## Danio rerio jcada Junctional cadherin 5-associated a

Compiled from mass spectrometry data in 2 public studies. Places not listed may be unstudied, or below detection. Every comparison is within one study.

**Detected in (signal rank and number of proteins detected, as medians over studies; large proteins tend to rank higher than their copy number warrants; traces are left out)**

  ventricle — #2600 of 5000 (1 study)
  atrium — #3000 of 5300 (1 study)
  PAC2 cells — #3600 of 6400 (1 study)